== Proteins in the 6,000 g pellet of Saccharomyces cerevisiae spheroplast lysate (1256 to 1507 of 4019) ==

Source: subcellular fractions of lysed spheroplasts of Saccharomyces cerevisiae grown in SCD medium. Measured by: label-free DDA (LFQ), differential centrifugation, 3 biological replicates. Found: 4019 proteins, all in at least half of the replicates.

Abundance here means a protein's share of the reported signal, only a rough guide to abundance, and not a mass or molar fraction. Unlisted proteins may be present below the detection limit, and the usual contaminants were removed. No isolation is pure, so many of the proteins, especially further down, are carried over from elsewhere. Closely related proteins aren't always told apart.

gene	description	amount (%)	usual_location
MEF1	Elongation factor G, mitochondrial	0.011	mitochondrion
MIC19	MICOS complex subunit MIC19	0.011	mitochondrion
PSP2	Protein PSP2	0.011	cytoplasm and p-body
NEO1	Phospholipid-transporting ATPase NEO1	0.011	endosome membrane and Golgi
RPT5	26S proteasome regulatory subunit 6A	0.011	cytoplasm and nucleus
ARF3	ADP-ribosylation factor 3	0.011	Golgi
UTP6	U3 small nucleolar RNA-associated protein 6	0.011	nucleus and nucleolus
CSC1	Calcium permeable stress-gated cation channel 1	0.011	membrane
FRE1	Ferric/cupric reductase transmembrane component 1	0.011	cell membrane
SNC1	Synaptobrevin homolog 1	0.011	endomembrane system
MRP1	Small ribosomal subunit protein mS43	0.011	mitochondrion
RPE1	Ribulose-phosphate 3-epimerase	0.011	cytoplasm
PEP1	Vacuolar protein sorting/targeting protein VPS10	0.011	Golgi and prevacuolar compartment membrane
RSM22	Ribosome assembly protein RSM22, mitochondrial	0.011	mitochondrion
GTT1	Glutathione S-transferase 1	0.011	endoplasmic reticulum
NOG2	Nucleolar GTP-binding protein 2	0.011	nucleus and nucleolus
UBX2	UBX domain-containing protein 2	0.011	endoplasmic reticulum
CDC1	Cell division control protein 1	0.011	membrane
FAA3	Long-chain-fatty-acid--CoA ligase 3	0.011	cell membrane
SAC6	Fimbrin	0.011	
MRPL7	Large ribosomal subunit protein uL5m	0.011	mitochondrion
NUR1	Nuclear rim protein 1	0.011	nucleus
ADE57	Bifunctional purine biosynthetic protein ADE5,7	0.011	cytoplasm
YNL320W	Uncharacterized membrane protein YNL320W	0.011	mitochondrion
PRE10	Probable proteasome subunit alpha type-7	0.011	cytoplasm and nucleus
SKP1	Suppressor of kinetochore protein 1	0.011	cytoplasm and nucleus
EXG1	Glucan 1,3-beta-glucosidase I/II	0.011	secreted and cell wall
RPN9	26S proteasome regulatory subunit RPN9	0.011	
NUC1	Mitochondrial nuclease	0.011	mitochondrion
CHD1	Chromo domain-containing protein 1	0.011	nucleus
SER1	Phosphoserine aminotransferase	0.011	
ERV41	ER-derived vesicles protein ERV41	0.011	endoplasmic reticulum and Golgi
PDR15	ATP-dependent permease PDR15	0.011	membrane
YHR045W	Putative uncharacterized protein YHR045W	0.011	membrane
GOS1	Golgi SNAP receptor complex member 1	0.011	Golgi
KRI1	Protein KRI1	0.011	nucleus and nucleolus
ARG3	Ornithine carbamoyltransferase	0.011	cytoplasm
ENV9	Probable oxidoreductase ENV9	0.011	lipid droplet and membrane
SGN1	RNA-binding protein SGN1	0.011	cytoplasm
CCT6	T-complex protein 1 subunit zeta	0.011	cytoplasm
TMA46	Translation machinery-associated protein 46	0.011	cytoplasm
PEP5	E3 ubiquitin-protein ligase PEP5	0.011	vacuole
MET7	Folylpolyglutamate synthase	0.011	mitochondrion and cytoplasm
GPI10	GPI mannosyltransferase 3	0.011	endoplasmic reticulum
POL5	rDNA transcriptional regulator POL5	0.011	nucleus and nucleolus
ALT1	Alanine aminotransferase, mitochondrial	0.011	mitochondrion
PRE6	Proteasome subunit alpha type-4	0.011	cytoplasm and nucleus
MYO5	Myosin-5	0.011	cytoplasm and cytoskeleton
GLN4	Glutamine--tRNA ligase	0.011	
SEC31	Protein transport protein SEC31	0.011	cytoplasmic vesicle and copii-coated vesicle membrane
CKB2	Casein kinase II subunit beta'	0.011	
HXT4	Low-affinity glucose transporter HXT4	0.011	cell membrane
BUD2	Inhibitory regulator protein BUD2/CLA2	0.011	
YAR1	Ankyrin repeat-containing protein YAR1	0.011	
DBP6	ATP-dependent RNA helicase DBP6	0.011	nucleus and nucleolus
CRH1	Congo red hypersensitive protein 1	0.011	secreted and cell wall
ARC40	Actin-related protein 2/3 complex subunit 1	0.011	cytoplasm and cytoskeleton
COP1	Coatomer subunit alpha	0.011	cytoplasm and Golgi
SDH2	Succinate dehydrogenase [ubiquinone] iron-sulfur subunit, mitochondrial	0.011	mitochondrion
LAP3	Cysteine proteinase 1, mitochondrial	0.011	cytoplasm and mitochondrion
REB1	DNA-binding protein REB1	0.011	nucleus
YKR070W	Mitochondrial hydrolase YKR070W	0.011	mitochondrion
NSA1	Ribosome biogenesis protein NSA1	0.011	nucleus and nucleolus
MOT1	TATA-binding protein-associated factor MOT1	0.011	mitochondrion and nucleus
POL2	DNA polymerase epsilon catalytic subunit A	0.011	nucleus
SFT2	Protein transport protein SFT2	0.011	Golgi
ESC1	Silent chromatin protein ESC1	0.011	nucleus
RPC31	DNA-directed RNA polymerase III subunit RPC7	0.011	nucleus
DBP9	ATP-dependent RNA helicase DBP9	0.011	nucleus and nucleolus
YPS1	Aspartic proteinase 3	0.011	cell membrane
YBL029C-A	UPF0768 protein YBL029C-A	0.011	cell membrane
DPB4	DNA polymerase epsilon subunit D	0.01	nucleus
RIB3	3,4-dihydroxy-2-butanone 4-phosphate synthase	0.01	cytoplasm and nucleus
PIM1	Lon protease homolog, mitochondrial	0.01	mitochondrion
BET1	Protein transport protein BET1	0.01	Golgi and endoplasmic reticulum
LAS21	GPI ethanolamine phosphate transferase 2	0.01	endoplasmic reticulum
VAM6	Vacuolar morphogenesis protein 6	0.01	vacuole
TAF5	SAGA complex/transcription factor TFIID complex subunit TAF5	0.01	nucleus
QCR9	Cytochrome b-c1 complex subunit 9, mitochondrial	0.01	mitochondrion
KOG1	Target of rapamycin complex 1 subunit KOG1	0.01	cell membrane and vacuole
NRD1	Protein NRD1	0.01	nucleus
VRG4	GDP-mannose transporter 1	0.01	Golgi and cytoplasmic vesicle membrane
LSB1	LAS seventeen-binding protein 1	0.01	cytoplasm and nucleus
ZPR1	Zinc finger chaperone ZPR1	0.01	cytoplasm and nucleus
OM14	Mitochondrial outer membrane protein OM14	0.01	mitochondrion
ANR2	Uncharacterized protein ANR2	0.01	lipid droplet
HSP104	Heat shock protein 104	0.01	cytoplasm and nucleus
TIM8	Mitochondrial import inner membrane translocase subunit TIM8	0.01	mitochondrion
CBF1	Centromere-binding protein 1	0.01	nucleus and mitochondrion
RNR1	Ribonucleoside-diphosphate reductase large chain 1	0.01	cytoplasm
YLR407W	Uncharacterized protein YLR407W	0.01	cytoplasm and cell cortex
EPS1	ER-retained PMA1-suppressing protein 1	0.01	endoplasmic reticulum
PBI2	Protease B inhibitor 2	0.01	cytoplasm
PUN1	Protein PUN1	0.01	cell membrane
MVP1	Sorting nexin MVP1	0.01	cytoplasm and endosome membrane
ASK10	Activator of SKN7 protein 10	0.01	cytoplasm
YGL140C	Uncharacterized membrane protein YGL140C	0.01	membrane
PSD1	Phosphatidylserine decarboxylase proenzyme 1, mitochondrial	0.01	mitochondrion and lipid droplet
EAP1	Protein EAP1	0.01	cytoplasm
AKR1	Palmitoyltransferase AKR1	0.01	early endosome membrane and Golgi
YPL162C	Vacuolar membrane protein YPL162C	0.01	vacuole
RPB2	DNA-directed RNA polymerase II subunit RPB2	0.01	nucleus
FMP41	Oxaloacetate tautomerase FMP41, mitochondrial	0.01	mitochondrion
ARC15	Actin-related protein 2/3 complex subunit 5	0.01	cytoplasm and cytoskeleton
PEX31	Peroxisomal membrane protein PEX31	0.01	peroxisome
GCN1	eIF-2-alpha kinase activator GCN1	0.01	cytoplasm
DJP1	DnaJ-like protein 1	0.01	cytoplasm
TY1B-OL	Transposon Ty1-OL Gag-Pol polyprotein	0.01	cytoplasm and nucleus
HRR25	Casein kinase I homolog HRR25	0.01	cytoplasm and nucleus
VPS30	Vacuolar protein sorting-associated protein 30	0.01	endosome membrane and vacuole
NAT3	N-terminal acetyltransferase B complex catalytic subunit NAT3	0.01	cytoplasm
SLM1	Phosphatidylinositol 4,5-bisphosphate-binding protein SLM1	0.01	cell membrane
CCR4	CCR4-Not complex 3'-5'-exoribonuclease subunit Ccr4	0.01	cytoplasm and nucleus
TPO1	Polyamine transporter 1	0.01	cell membrane
DIE2	Dol-P-Glc:Glc(2)Man(9)GlcNAc(2)-PP-Dol alpha-1,2-glucosyltransferase	0.01	endoplasmic reticulum
ESF1	Pre-rRNA-processing protein ESF1	0.01	nucleus and nucleolus
POL12	DNA polymerase alpha subunit B	0.01	nucleus
CLC1	Clathrin light chain	0.01	cytoplasmic vesicle membrane and membrane
MOB1	DBF2 kinase activator protein MOB1	0.01	cytoplasm and nucleus
TOP2	DNA topoisomerase 2	0.01	nucleus
COQ5	2-methoxy-6-polyprenyl-1,4-benzoquinol methylase, mitochondrial	0.01	mitochondrion
RRP15	Ribosomal RNA-processing protein 15	0.01	nucleus and nucleolus
PRE9	Proteasome subunit alpha type-3	0.01	cytoplasm and nucleus
INP54	Phosphatidylinositol 4,5-bisphosphate 5-phosphatase INP54	0.01	endoplasmic reticulum
NAS6	Probable 26S proteasome regulatory subunit p28	0.01	
YML018C	Uncharacterized vacuolar membrane protein YML018C	0.01	vacuole
SDH3	Succinate dehydrogenase [ubiquinone] cytochrome b subunit, mitochondrial	0.01	mitochondrion
MRPL15	Large ribosomal subunit protein mL57	0.01	mitochondrion
SNA3	Protein SNA3	0.01	membrane and late endosome membrane
GPI11	Glycosylphosphatidylinositol anchor biosynthesis protein 11	0.01	endoplasmic reticulum
RAP1	DNA-binding protein RAP1	0.01	nucleus and chromosome
WRS1	Tryptophan--tRNA ligase, cytoplasmic	0.01	cytoplasm
PBP4	Protein PBP4	0.01	cytoplasm and nucleus
CMS1	Protein CMS1	0.01	nucleus
RPT6	26S proteasome regulatory subunit 8 homolog	0.01	cytoplasm and nucleus
CYM1	Presequence protease, mitochondrial	0.01	mitochondrion
NOP6	Nucleolar protein 6	0.01	nucleus and nucleolus
RPT1	26S proteasome regulatory subunit 7 homolog	0.0099	cytoplasm and nucleus
YFR018C	Uncharacterized protein YFR018C	0.0099	
SNF4	5'-AMP-activated protein kinase subunit gamma	0.0099	nucleus and cytoplasm
RPN12	26S proteasome regulatory subunit RPN12	0.0099	
RPO31	DNA-directed RNA polymerase III subunit RPC1	0.0098	nucleus
SLA1	Actin cytoskeleton-regulatory complex protein SLA1	0.0098	nucleus and cell membrane
RET1	DNA-directed RNA polymerase III subunit RPC2	0.0098	nucleus
TUB3	Tubulin alpha-3 chain	0.0098	cytoplasm and cytoskeleton
ADE12	Adenylosuccinate synthetase	0.0098	cytoplasm
UBA1	Ubiquitin-activating enzyme E1 1	0.0098	cytoplasm and nucleus
ATG42	Vacuolar serine-type carboxypeptidase ATG42	0.0098	vacuole
HRK1	Serine/threonine-protein kinase HRK1	0.0098	cytoplasm
ARG4	Argininosuccinate lyase	0.0098	
CFT1	Protein CFT1	0.0098	nucleus
SPT5	Transcription elongation factor SPT5	0.0097	nucleus and mitochondrion
MEP2	Ammonium transporter MEP2	0.0097	cell membrane
MRPL13	Large ribosomal subunit protein mL50	0.0097	mitochondrion
SKN7	Transcription factor SKN7	0.0097	nucleus
GCN20	Protein GCN20	0.0097	
YFR006W	Uncharacterized peptidase YFR006W	0.0097	membrane
HIS7	Imidazole glycerol phosphate synthase hisHF	0.0097	
SHE2	SWI5-dependent HO expression protein 2	0.0097	cytoplasm and nucleus
IZH1	ADIPOR-like receptor IZH1	0.0097	endoplasmic reticulum
RPN1	26S proteasome regulatory subunit RPN1	0.0097	
SLG1	Protein SLG1	0.0096	cell membrane
TYS1	Tyrosine--tRNA ligase, cytoplasmic	0.0096	cytoplasm and nucleus
MRD1	Multiple RNA-binding domain-containing protein 1	0.0096	nucleus
VPS29	Vacuolar protein sorting-associated protein 29	0.0096	
RMD1	Sporulation protein RMD1	0.0096	cytoplasm
SER33	D-3-phosphoglycerate dehydrogenase 2	0.0096	
MCH1	Probable transporter MCH1	0.0095	vacuole
YGL114W	Putative oligopeptide transporter YGL114W	0.0095	membrane
YIP4	Protein YIP4	0.0095	Golgi
GPX2	Glutathione peroxidase-like peroxiredoxin 2	0.0095	cytoplasm and nucleus
YDL180W	Uncharacterized membrane protein YDL180W	0.0095	vacuole
DSL1	Protein transport protein DSL1	0.0095	endoplasmic reticulum
YMR160W	Uncharacterized protein YMR160W	0.0095	
ZWF1	Glucose-6-phosphate 1-dehydrogenase	0.0094	
UTP25	U3 small nucleolar RNA-associated protein 25	0.0094	nucleus and nucleolus
FLC1	Flavin carrier protein 1	0.0094	endoplasmic reticulum
MRP7	Large ribosomal subunit protein bL27m	0.0094	mitochondrion
ADH6	NADP-dependent alcohol dehydrogenase 6	0.0094	cytoplasm and nucleus
AIM46	Altered inheritance of mitochondria protein 46, mitochondrial	0.0094	mitochondrion
POL1	DNA polymerase alpha catalytic subunit A	0.0094	nucleus
PMT7	Probable dolichyl-phosphate-mannose--protein mannosyltransferase 7	0.0094	endoplasmic reticulum
PGC1	Phosphatidylglycerol phospholipase C	0.0093	mitochondrion and lipid droplet
SEC8	Exocyst complex component SEC8	0.0093	cytoplasm and cell membrane
IMP4	U3 small nucleolar ribonucleoprotein protein IMP4	0.0093	nucleus and nucleolus
AGP1	General amino acid permease AGP1	0.0093	cell membrane
ISD11	Protein ISD11	0.0093	mitochondrion
KKQ8	Probable serine/threonine-protein kinase KKQ8	0.0093	cytoplasm
FTH1	Iron transporter FTH1	0.0093	vacuole
ASI1	ERAD-associated E3 ubiquitin-protein ligase ASI1	0.0093	nucleus
ATG33	Autophagy-related protein 33	0.0093	mitochondrion
RPC82	DNA-directed RNA polymerase III subunit RPC3	0.0093	cytoplasm and nucleus
MAS1	Mitochondrial-processing peptidase subunit beta	0.0092	mitochondrion
HRD3	ERAD-associated E3 ubiquitin-protein ligase component HRD3	0.0092	endoplasmic reticulum
RAD23	UV excision repair protein RAD23	0.0092	nucleus and cytoplasm
MRPL49	Large ribosomal subunit protein bL21m	0.0092	mitochondrion
YNL247W	Cysteine--tRNA ligase	0.0092	
YGL082W	Uncharacterized protein YGL082W	0.0092	cytoplasm and nucleus
DYS1	Deoxyhypusine synthase	0.0092	
TIM13	Mitochondrial import inner membrane translocase subunit TIM13	0.0091	mitochondrion
TUB2	Tubulin beta chain	0.0091	cytoplasm and cytoskeleton
RRP7	Ribosomal RNA-processing protein 7	0.0091	nucleus and nucleolus
YGR026W	Uncharacterized membrane protein YGR026W	0.0091	cell membrane
TCD2	tRNA threonylcarbamoyladenosine dehydratase 2	0.0091	mitochondrion
PTC7	Protein phosphatase 2C homolog 7, mitochondrial	0.0091	mitochondrion
ALR1	Magnesium transporter ALR1	0.0091	cell membrane
VPS35	Vacuolar protein sorting-associated protein 35	0.0091	membrane
HRP1	Nuclear polyadenylated RNA-binding protein 4	0.0091	cytoplasm and nucleus
CHS1	Chitin synthase 1	0.0091	cell membrane
SNX3	Sorting nexin-3	0.0091	cytoplasm and Golgi
IRE1	Serine/threonine-protein kinase/endoribonuclease IRE1	0.0091	endoplasmic reticulum
RSC4	Chromatin structure-remodeling complex subunit RSC4	0.009	nucleus
SWH1	Oxysterol-binding protein homolog 1	0.009	Golgi and nucleus
NAB3	Nuclear polyadenylated RNA-binding protein 3	0.009	nucleus and nucleoplasm
MSC1	Meiotic sister chromatid recombination protein 1	0.009	
YLR361C-A	Uncharacterized protein YLR361C-A	0.009	
RPN8	26S proteasome regulatory subunit RPN8	0.009	
IKI3	Elongator complex protein 1	0.009	cytoplasm and nucleus
PRE7	Proteasome subunit beta type-6	0.009	cytoplasm and nucleus
HST2	NAD-dependent protein deacetylase HST2	0.009	cytoplasm and nucleus
NPL6	Chromatin structure-remodeling complex subunit RSC7	0.009	nucleus
GRX3	Monothiol glutaredoxin-3	0.009	
NIF3	NGG1-interacting factor 3	0.009	mitochondrion
SIM1	Probable secreted beta-glucosidase SIM1	0.009	secreted and cell wall
GIN4	Serine/threonine-protein kinase GIN4	0.0089	cytoplasm and bud neck
TOP1	DNA topoisomerase 1	0.0089	nucleus and nucleolus
BAP3	Valine amino-acid permease	0.0089	membrane
YPP1	Cargo-transport protein YPP1	0.0089	cytoplasmic granule and cell membrane
PRK1	Actin-regulating kinase PRK1	0.0089	cytoplasm and cytoskeleton
VMA16	V-type proton ATPase subunit c''	0.0089	vacuole
PUP2	Proteasome subunit alpha type-5	0.0089	cytoplasm and nucleus
LSB3	LAS seventeen-binding protein 3	0.0089	cytoplasm
LST4	Protein LST4	0.0089	
YPR147C	Lipid droplet-associated triacylglycerol lipase	0.0089	lipid droplet and membrane
SEC28	Coatomer subunit epsilon	0.0089	cytoplasm and Golgi
HOM3	Aspartokinase	0.0089	
SRP54	Signal recognition particle subunit SRP54	0.0088	cytoplasm and endoplasmic reticulum
FPS1	Glycerol uptake/efflux facilitator protein	0.0088	membrane
NOC3	Nucleolar complex-associated protein 3	0.0088	nucleus and nucleolus
PKC1	Protein kinase C-like 1	0.0088	
RPO21	DNA-directed RNA polymerase II subunit RPB1	0.0088	nucleus
MRPL4	Large ribosomal subunit protein uL29m	0.0088	mitochondrion
CDC36	General negative regulator of transcription subunit 2	0.0088	cytoplasm and nucleus
MSS51	Protein MSS51, mitochondrial	0.0088	mitochondrion
SFB3	SED5-binding protein 3	0.0088	cytoplasm and Golgi
BBP1	Spindle pole component BBP1	0.0088	cytoplasm and cytoskeleton
RRP8	25S rRNA (adenine(645)-N(1))-methyltransferase	0.0088	nucleus and nucleolus
PMT3	Dolichyl-phosphate-mannose--protein mannosyltransferase 3	0.0088	endoplasmic reticulum
DBP7	ATP-dependent RNA helicase DBP7	0.0087	nucleus and nucleolus
SED5	Integral membrane protein SED5	0.0087	membrane and Golgi
RPB4	DNA-directed RNA polymerase II subunit RPB4	0.0087	nucleus and cytoplasm
SEN1	Helicase SEN1	0.0087	nucleus